## Bos taurus ATP6AP1 – V-type proton ATPase subunit S1 [P40682]

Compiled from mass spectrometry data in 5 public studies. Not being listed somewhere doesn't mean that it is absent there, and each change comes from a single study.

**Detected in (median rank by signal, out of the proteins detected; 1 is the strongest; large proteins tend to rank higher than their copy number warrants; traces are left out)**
- vitreous humor [rank 140 of 1200 (1 study)]
- embryo [rank 510 of 1700 (1 study)]
- blastocyst [rank 1100 of 2000 (1 study)]
- testis [rank 1900 of 4400 (1 study)]
- anterior pituitary [rank 2200 of 3800 (1 study)]

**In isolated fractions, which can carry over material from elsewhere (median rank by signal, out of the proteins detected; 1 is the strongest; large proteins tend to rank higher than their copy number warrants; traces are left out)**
- vitreous humor, extracellular vesicles [rank 140 of 970 (1 study)]